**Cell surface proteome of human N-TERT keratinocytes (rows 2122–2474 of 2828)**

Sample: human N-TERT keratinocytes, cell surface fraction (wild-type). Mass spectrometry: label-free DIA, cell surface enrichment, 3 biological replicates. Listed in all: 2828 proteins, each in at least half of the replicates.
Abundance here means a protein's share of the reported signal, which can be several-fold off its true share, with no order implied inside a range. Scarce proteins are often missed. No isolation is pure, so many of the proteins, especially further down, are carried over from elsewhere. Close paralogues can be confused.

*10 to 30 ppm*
ABCC4 [O15439] [usual location: basolateral cell membrane and apical cell membrane]
ACAT2 [Q9BWD1] [usual location: cytoplasm and cytosol]
ACIN1 [Q9UKV3] [usual location: nucleus and nucleoplasm]
ACSF3 [Q4G176] [usual location: mitochondrion]
ACVR1B [P36896] [usual location: cell membrane]
ACYP2 [P14621]
ADGRA3 [Q8IWK6] [usual location: membrane]
ADGRL1 [O94910] [usual location: cell membrane and cell projection]
ADO [Q96SZ5]
AFAP1L2 [Q8N4X5] [usual location: cytoplasm]
AFG3L2 [Q9Y4W6] [usual location: mitochondrion]
AGPAT2 [O15120] [usual location: endoplasmic reticulum]
AIMP2 [Q13155] [usual location: cytoplasm and cytosol]
AJUBA [Q96IF1] [usual location: cytoplasm and cytoskeleton]
ALS2CL [Q60I27] [usual location: cytoplasm]
ANK3 [Q12955] [usual location: cytoplasm and cytoskeleton]
ANKLE2 [Q86XL3] [usual location: endoplasmic reticulum]
APBB2 [Q92870] [usual location: endoplasmic reticulum and Golgi]
APCDD1 [Q8J025] [usual location: cell membrane]
AQR [O60306] [usual location: nucleus and nucleoplasm]
AREG [P15514] [usual location: membrane]
ARFGAP3 [Q9NP61] [usual location: cytoplasm and Golgi]
ARFGEF1 [Q9Y6D6] [usual location: cytoplasm and perinuclear region]
ARFIP2 [P53365] [usual location: Golgi]
ARHGEF11 [O15085] [usual location: cytoplasm and membrane]
ARHGEF12 [Q9NZN5] [usual location: cytoplasm and membrane]
ARMC1 [Q9NVT9] [usual location: cytoplasm and mitochondrion]
ARMC10 [Q8N2F6] [usual location: endoplasmic reticulum and mitochondrion]
ARMCX3 [Q9UH62] [usual location: mitochondrion and cytoplasm]
ARSA [P15289] [usual location: endoplasmic reticulum and lysosome]
ASAH1 [Q13510] [usual location: lysosome and secreted]
ASCC3 [Q8N3C0] [usual location: nucleus and cytoplasm]
ATAD3B/ATAD3A [Q5T9A4] [usual location: mitochondrion]
ATG3 [Q9NT62] [usual location: cytoplasm]
ATL1 [Q8WXF7] [usual location: endoplasmic reticulum and Golgi]
ATP11B [Q9Y2G3] [usual location: recycling endosome membrane and early endosome]
ATP13A3 [Q9H7F0] [usual location: recycling endosome membrane and early endosome membrane]
B4GALT1 [P15291] [usual location: Golgi and cell membrane]
BAG4 [O95429] [usual location: cytoplasm]
BAIAP2 [Q9UQB8] [usual location: cytoplasm and membrane]
BCAP29 [Q9UHQ4] [usual location: endoplasmic reticulum]
BCAT2 [O15382] [usual location: mitochondrion]
BCKDHA [P12694] [usual location: mitochondrion]
BCKDHB [P21953] [usual location: mitochondrion]
BORCS6 [Q96GS4] [usual location: lysosome]
BZW2 [Q9Y6E2] [usual location: cytoplasm]
C1QBP [Q07021] [usual location: mitochondrion and nucleus]
C8orf82 [Q6P1X6]
CANT1 [Q8WVQ1] [usual location: endoplasmic reticulum and Golgi]
CBR1 [P16152] [usual location: cytoplasm]
CBX1 [P83916] [usual location: nucleus]
CCDC51 [Q96ER9] [usual location: mitochondrion]
CCNYL1 [Q8N7R7] [usual location: cell membrane]
CD1D [P15813] [usual location: cell membrane and basolateral cell membrane]
CDC23 [Q9UJX2]
CDC42BPA [Q5VT25] [usual location: cytoplasm and cell projection]
CDKAL1 [Q5VV42] [usual location: endoplasmic reticulum]
CHCHD3 [Q9NX63] [usual location: mitochondrion and cytoplasm]
CHID1 [Q9BWS9] [usual location: secreted and lysosome]
CIAO2B [Q9Y3D0] [usual location: nucleus and cytoplasm]
CISD2 [Q8N5K1] [usual location: endoplasmic reticulum and mitochondrion]
CLASP1 [Q7Z460] [usual location: cytoplasm and cytoskeleton]
CLU [P10909] [usual location: secreted and cytoplasm]
CNDP2 [Q96KP4] [usual location: cytoplasm]
CNOT1 [A5YKK6] [usual location: cytoplasm and p-body]
CNTNAP3 [Q9BZ76] [usual location: cell membrane and secreted]
COG1 [Q8WTW3] [usual location: Golgi]
COG8 [Q96MW5] [usual location: Golgi]
COPS2 [P61201] [usual location: cytoplasm and nucleus]
COPS4 [Q9BT78] [usual location: cytoplasm and nucleus]
CORO2A [Q92828]
CPS1 [P31327] [usual location: mitochondrion and nucleus]
CSRP2 [Q16527] [usual location: nucleus]
CST3 [P01034] [usual location: secreted]
CSTF3 [Q12996] [usual location: nucleus]
CTDSPL [O15194] [usual location: nucleus]
CUL2 [Q13617] [usual location: nucleus]
CUL4B [Q13620] [usual location: cytoplasm and nucleus]
CUX1 [Q13948] [usual location: Golgi]
DCAKD [Q8WVC6]
DCD [P81605] [usual location: secreted and membrane]
DDX1 [Q92499] [usual location: nucleus and cytoplasm]
DDX19A/DDX19B [Q9NUU7] [usual location: cytoplasm and nucleus]
DHTKD1 [Q96HY7] [usual location: mitochondrion]
DHX32 [Q7L7V1] [usual location: nucleus and mitochondrion]
DIP2B [Q9P265] [usual location: cell projection and dendrite]
DIS3 [Q9Y2L1] [usual location: cytoplasm and nucleus]
DKK3 [Q9UBP4] [usual location: secreted]
DNAAF5 [Q86Y56] [usual location: cytoplasm and dynein axonemal particle]
DOCK9 [Q9BZ29] [usual location: endomembrane system]
DPYSL3/DPYSL2 [Q14195] [usual location: cytoplasm and cell projection]
DYNC1I2 [Q13409] [usual location: cytoplasm and cytoskeleton]
EEF1B2 [P24534]
EHBP1L1 [Q8N3D4] [usual location: endosome]
EIF2B3 [Q9NR50] [usual location: cytoplasm and cytosol]
EIF2S2 [P20042] [usual location: cytoplasm and cytosol]
EIF3F [O00303] [usual location: cytoplasm]
EIF3G [O75821] [usual location: cytoplasm and nucleus]
EIF3H [O15372] [usual location: cytoplasm]
EIF3J [O75822] [usual location: cytoplasm]
EIF4G2 [P78344]
ELOB [Q15370] [usual location: nucleus]
EMC2 [Q15006] [usual location: endoplasmic reticulum]
EPCAM [P16422] [usual location: lateral cell membrane and cell junction]
EPS15L1 [Q9UBC2] [usual location: cell membrane and nucleus]
ERVMER34-1 [Q9H9K5] [usual location: cell membrane and secreted]
EXOC1 [Q9NV70] [usual location: midbody and midbody ring]
EXOC4 [Q96A65] [usual location: midbody and midbody ring]
FAM114A2 [Q9NRY5]
FAM171B [Q6P995] [usual location: cytoplasmic granule and membrane]
FAM20B [O75063] [usual location: Golgi]
FARP2 [O94887]
FARSB [Q9NSD9] [usual location: cytoplasm]
FBLIM1 [Q8WUP2] [usual location: cell junction and focal adhesion]
FBXL20 [Q96IG2] [usual location: cytoplasm]
FGD4 [Q96M96] [usual location: cytoplasm and cytoskeleton]
FILIP1L [Q4L180] [usual location: cytoplasm and membrane]
FLOT2 [Q14254] [usual location: cell membrane and membrane]
FRMD8 [Q9BZ67] [usual location: cytoplasm and cytosol]
FUBP3 [Q96I24] [usual location: nucleus]
FYCO1 [Q9BQS8] [usual location: cytoplasmic vesicle and autophagosome]
GALNT5 [Q7Z7M9] [usual location: Golgi]
GCAT [O75600] [usual location: mitochondrion and nucleus]
GDAP2 [Q9NXN4]
GDPD2 [Q9HCC8] [usual location: cell membrane and cytoplasm]
GEMIN5 [Q8TEQ6] [usual location: nucleus and nucleoplasm]
GFM2 [Q969S9] [usual location: mitochondrion]
GGH [Q92820] [usual location: secreted and extracellular space]
GIT1 [Q9Y2X7] [usual location: cytoplasm and synapse]
GLRX3 [O76003] [usual location: cytoplasm and cytosol]
GMPPA [Q96IJ6] [usual location: cytoplasm]
GNB1L [Q9BYB4] [usual location: cytoplasm and nucleus]
GNS [P15586] [usual location: lysosome]
GPS1 [Q13098] [usual location: cytoplasm and nucleus]
GSPT1 [P15170]
GUSB [P08236] [usual location: lysosome]
HARS1/HARS2 [P12081] [usual location: cytoplasm]
HECTD1 [Q9ULT8]
HIBCH [Q6NVY1] [usual location: mitochondrion]
HIP1 [O00291] [usual location: cytoplasm and nucleus]
HMGCR [P04035] [usual location: endoplasmic reticulum and peroxisome]
HNRNPA3 [P51991] [usual location: nucleus]
HNRNPH3 [P31942] [usual location: nucleus]
HRAS [P01112] [usual location: cell membrane and Golgi]
HRH1 [P35367] [usual location: cell membrane]
IFIT3 [O14879] [usual location: cytoplasm and mitochondrion]
IGF2BP2 [Q9Y6M1] [usual location: nucleus and cytoplasm]
IGFL3 [Q6UXB1] [usual location: secreted]
IL17RC [Q8NAC3] [usual location: cell membrane]
IL18R1 [Q13478] [usual location: membrane]
IL6R [P08887] [usual location: cell membrane and secreted]
IRAK1 [P51617] [usual location: cytoplasm and nucleus]
IST1 [P53990] [usual location: cytoplasmic vesicle and cytoplasm]
ITPRID2 [P28290] [usual location: cytoplasm]
ITPRIP [Q8IWB1] [usual location: cell membrane and nucleus]
ITSN2 [Q9NZM3] [usual location: cytoplasm]
IVD [P26440] [usual location: mitochondrion]
KDELR1 [P24390] [usual location: Golgi and cytoplasmic vesicle]
KDM3B [Q7LBC6] [usual location: nucleus]
KHNYN [O15037]
KIF2A [O00139] [usual location: cytoplasm and cytoskeleton]
KLC3 [Q6P597] [usual location: cytoplasm and cytoskeleton]
LGMN [Q99538] [usual location: lysosome]
LMAN2L [Q9H0V9] [usual location: endoplasmic reticulum and Golgi]
LMNB1 [P20700] [usual location: nucleus]
LMNB2 [Q03252] [usual location: nucleus]
LRBA [P50851] [usual location: cell membrane and endoplasmic reticulum]
LRIG1 [Q96JA1] [usual location: cell membrane]
LRP10 [Q7Z4F1] [usual location: membrane and coated pit]
LRRC47 [Q8N1G4]
LTBP3 [Q9NS15] [usual location: secreted and extracellular space]
MARCKSL1 [P49006] [usual location: cytoplasm and cytoskeleton]
MCC [P23508] [usual location: cell membrane and cell projection]
MCMBP [Q9BTE3] [usual location: nucleus]
MCU [Q8NE86] [usual location: mitochondrion]
METTL26 [Q96S19]
MFAP3 [P55082] [usual location: cell membrane]
MFF [Q9GZY8] [usual location: mitochondrion and peroxisome]
MFN1 [Q8IWA4] [usual location: mitochondrion and cytoplasm]
MFSD6 [Q6ZSS7] [usual location: membrane]
MGAT1 [P26572] [usual location: Golgi and cytoplasm]
MIA2 [Q96PC5] [usual location: endoplasmic reticulum]
MICAL3 [Q7RTP6] [usual location: cytoplasm and cell cortex]
MICALL1 [Q8N3F8] [usual location: recycling endosome membrane and late endosome membrane]
MMAB [Q96EY8] [usual location: mitochondrion]
MROH1 [Q8NDA8] [usual location: lysosome]
MRPL39 [Q9NYK5] [usual location: mitochondrion]
MTFR1L [Q9H019] [usual location: mitochondrion]
MTO1 [Q9Y2Z2] [usual location: mitochondrion]
MVK [Q03426] [usual location: cytoplasm and peroxisome]
MXRA7 [P84157] [usual location: membrane]
MYO5A [Q9Y4I1]
NANS [Q9NR45]
NAV1 [Q8NEY1] [usual location: cytoplasm and cytoskeleton]
NBEAL1 [Q6ZS30]
NDRG3 [Q9UGV2]
NDST1 [P52848] [usual location: Golgi]
NDUFB10 [O96000] [usual location: mitochondrion]
NEK9 [Q8TD19] [usual location: cytoplasm and nucleus]
NELFA [Q9H3P2] [usual location: nucleus]
NELFB [Q8WX92] [usual location: nucleus]
NELFCD [Q8IXH7] [usual location: nucleus]
NFS1 [Q9Y697] [usual location: mitochondrion and cytoplasm]
NIPSNAP3A [Q9UFN0] [usual location: cytoplasm and cytosol]
NISCH [Q9Y2I1] [usual location: cell membrane and cytoplasm]
NLRP1 [Q9C000] [usual location: cytoplasm and cytosol]
NLRP2 [Q9NX02] [usual location: cytoplasm]
NUP85 [Q9BW27] [usual location: nucleus and nuclear pore complex]
NUP98 [P52948] [usual location: nucleus and nuclear pore complex]
OGFR [Q9NZT2] [usual location: cytoplasm and nucleus]
OGT [O15294] [usual location: nucleus and cytoplasm]
OLA1 [Q9NTK5] [usual location: cytoplasm and nucleus]
OPTN [Q96CV9] [usual location: cytoplasm and perinuclear region]
OSBPL10 [Q9BXB5] [usual location: cytoplasm and cytoskeleton]
OXA1L [Q15070] [usual location: mitochondrion]
OXCT1 [P55809] [usual location: mitochondrion]
P3H3 [Q8IVL6] [usual location: endoplasmic reticulum]
PABPC4 [Q13310] [usual location: cytoplasm]
PACSIN3 [Q9UKS6] [usual location: cytoplasm and cell membrane]
PANK4 [Q9NVE7] [usual location: cytoplasm]
PAPSS1 [O43252]
PARS2 [Q7L3T8] [usual location: mitochondrion]
PCDHGB5 [Q9Y5G0] [usual location: cell membrane]
PDP1 [Q9P0J1] [usual location: mitochondrion]
PEF1 [Q9UBV8] [usual location: cytoplasm and endoplasmic reticulum]
PEX1 [O43933] [usual location: cytoplasm and cytosol]
PEX11B [O96011] [usual location: peroxisome]
PGD [P52209] [usual location: cytoplasm]
PIEZO1 [Q92508] [usual location: endoplasmic reticulum and cell membrane]
PIGG [Q5H8A4] [usual location: endoplasmic reticulum]
PIGK [Q92643] [usual location: endoplasmic reticulum]
PKN2 [Q16513] [usual location: cytoplasm and nucleus]
PLAA [Q9Y263] [usual location: nucleus and cytoplasm]
PLCG1 [P19174] [usual location: cell projection and lamellipodium]
PMPCA [Q10713] [usual location: mitochondrion]
POFUT2 [Q9Y2G5] [usual location: endoplasmic reticulum and Golgi]
POLR1A [O95602] [usual location: nucleus and nucleolus]
POLR2A [P24928] [usual location: nucleus and cytoplasm]
POLR2B [P30876] [usual location: nucleus]
PPP4R1 [Q8TF05]
PPP4R3A [Q6IN85] [usual location: cytoplasm and cytoskeleton]
PPP6R1 [Q9UPN7] [usual location: cytoplasm]
PRKAR1A [P10644] [usual location: cell membrane]
PRMT5 [O14744] [usual location: cytoplasm and nucleus]
PRP4K [Q13523] [usual location: nucleus and chromosome]
PRPF4 [O43172] [usual location: nucleus]
PSMC6 [P62333] [usual location: cytoplasm and nucleus]
PSMD11 [O00231] [usual location: nucleus and cytoplasm]
PSME3 [P61289] [usual location: nucleus and cytoplasm]
PTGS2 [P35354] [usual location: microsome membrane and endoplasmic reticulum]
PTK2 [Q05397] [usual location: cell junction and focal adhesion]
PTPN23 [Q9H3S7] [usual location: nucleus and cytoplasm]
PTPRU [Q92729] [usual location: cell junction and cell membrane]
PYCR2 [Q96C36] [usual location: cytoplasm and mitochondrion]
PYGL [P06737] [usual location: cytoplasm and cytosol]
Putative uncharacterized protein FLJ37218 (Q8N1Y9) [usual location: membrane]
QSOX2 [Q6ZRP7] [usual location: membrane and secreted]
RAB22A [Q9UL26] [usual location: endosome membrane and cell membrane]
RAB4B [P61018] [usual location: cell membrane and early endosome membrane]
RABEP1 [Q15276] [usual location: cytoplasm and early endosome]
RABGAP1 [Q9Y3P9] [usual location: cytoplasm and cytosol]
RABGEF1 [Q9UJ41] [usual location: cytoplasm and early endosome]
RAD50 [Q92878] [usual location: nucleus and chromosome]
RAVER1 [Q8IY67] [usual location: nucleus and cytoplasm]
RCC1 [P18754] [usual location: nucleus and chromosome]
RETREG2 [Q8NC44] [usual location: endoplasmic reticulum]
RHBDF1 [Q96CC6] [usual location: endoplasmic reticulum and Golgi]
RHOD [O00212] [usual location: cell membrane and early endosome]
RIN1 [Q13671] [usual location: cytoplasm and membrane]
RNPEP [Q9H4A4] [usual location: secreted]
ROCK1 [Q13464] [usual location: cytoplasm and cytoskeleton]
ROCK2 [O75116] [usual location: cytoplasm and cell membrane]
RPL11 [P62913] [usual location: nucleus and nucleolus]
RPL31 [P62899] [usual location: cytoplasm]
RPL4 [P36578] [usual location: cytoplasm]
RPS2 [P15880] [usual location: cytoplasm and nucleus]
RPS5 [P46782] [usual location: cytoplasm and nucleus]
SAFB [Q15424] [usual location: nucleus]
SBDS [Q9Y3A5] [usual location: cytoplasm and nucleus]
SCFD2 [Q8WU76]
SELENOF [O60613] [usual location: endoplasmic reticulum]
SEMA3C [Q99985] [usual location: secreted]
SEPTIN8 [Q92599] [usual location: cytoplasm and cytoskeleton]
SF3A3 [Q12874] [usual location: nucleus]
SF3B1 [O75533] [usual location: nucleus]
SH3PXD2A [Q5TCZ1] [usual location: cytoplasm and cell projection]
SIDT2 [Q8NBJ9] [usual location: lysosome and cell membrane]
SIRT2 [Q8IXJ6] [usual location: nucleus and cytoplasm]
SLC6A6 [P31641] [usual location: cell membrane]
SMARCAD1 [Q9H4L7] [usual location: nucleus and chromosome]
SMC1A [Q14683] [usual location: nucleus and chromosome]
SNRPB/SNRPN [P14678] [usual location: cytoplasm and cytosol]
SNX5 [Q9Y5X3] [usual location: endosome and early endosome]
SNX6 [Q9UNH7] [usual location: early endosome and early endosome membrane]
SOAT1 [P35610] [usual location: endoplasmic reticulum]
SPAG9 [O60271] [usual location: cytoplasm and perinuclear region]
STAM [Q92783] [usual location: cytoplasm and early endosome membrane]
STAT2 [P52630] [usual location: cytoplasm and nucleus]
STK24 [Q9Y6E0] [usual location: cytoplasm and nucleus]
STK4 [Q13043] [usual location: cytoplasm and nucleus]
STRIP1 [Q5VSL9] [usual location: cytoplasm]
STRN4 [Q9NRL3] [usual location: cytoplasm]
STX3 [Q13277] [usual location: apical cell membrane and nucleus]
STX6 [O43752] [usual location: Golgi and recycling endosome membrane]
STXBP2 [Q15833]
SUCLG2 [Q96I99] [usual location: mitochondrion]
SUGT1 [Q9Y2Z0] [usual location: cytoplasm and nucleus]
SUPT5H [O00267] [usual location: nucleus]
SURF1 [Q15526] [usual location: mitochondrion]
SYNPO [Q8N3V7] [usual location: cytoplasm and cytoskeleton]
TANC1 [Q9C0D5] [usual location: postsynaptic density]
TBC1D24 [Q9ULP9] [usual location: cell membrane and cytoplasm]
TBL2 [Q9Y4P3]
THADA [Q6YHU6]
THUMPD3 [Q9BV44] [usual location: cytoplasm]
TIA1/TIAL1 [P31483] [usual location: nucleus and cytoplasm]
TIMM21 [Q9BVV7] [usual location: mitochondrion]
TIMM9 [Q9Y5J7] [usual location: mitochondrion]
TIMMDC1 [Q9NPL8] [usual location: mitochondrion]
TIPRL [O75663] [usual location: cytoplasm]
TLR3 [O15455] [usual location: endoplasmic reticulum and endosome membrane]
TMEM214 [Q6NUQ4] [usual location: endoplasmic reticulum]
TMEM87B [Q96K49] [usual location: Golgi]
TMLHE [Q9NVH6] [usual location: mitochondrion]
TNFRSF6B [O95407] [usual location: secreted]
TNS3 [Q68CZ2] [usual location: cell junction and focal adhesion]
TRA2B [P62995] [usual location: nucleus]
TRIP12 [Q14669] [usual location: nucleus and nucleoplasm]
TRPM4 [Q8TD43] [usual location: cell membrane and endoplasmic reticulum]
TSPAN6 [O43657] [usual location: membrane]
TTLL12 [Q14166] [usual location: cytoplasm and midbody]
TXNIP [Q9H3M7] [usual location: cytoplasm and nucleus]
TYK2 [P29597]
UAP1 [Q16222] [usual location: cytoplasm and cytosol]
UBAC2 [Q8NBM4] [usual location: endoplasmic reticulum]
UBE2R2 [Q712K3]
UBQLN2 [Q9UHD9] [usual location: cytoplasm and nucleus]
UCK2 [Q9BZX2]
UMPS [P11172]
UPF2 [Q9HAU5] [usual location: cytoplasm and perinuclear region]
USP14 [P54578] [usual location: cytoplasm and cell membrane]
USP15 [Q9Y4E8] [usual location: cytoplasm and nucleus]
USP24 [Q9UPU5]
VMA22 [Q96NT0] [usual location: endosome and lysosome]
VPS13B [Q7Z7G8] [usual location: recycling endosome membrane and cytoplasmic vesicle]
VPS18 [Q9P253] [usual location: late endosome membrane and lysosome]
VPS28 [Q9UK41] [usual location: cell membrane and late endosome membrane]
WARS1 [P23381] [usual location: cytoplasm]
WASL [O00401] [usual location: cytoplasm and cytoskeleton]
WDR45B [Q5MNZ6] [usual location: preautophagosomal structure and lysosome]
XPOT [O43592] [usual location: nucleus and cytoplasm]
ZDHHC13 [Q8IUH4] [usual location: Golgi and cytoplasmic vesicle membrane]
ZFP36L1 [Q07352] [usual location: nucleus and cytoplasm]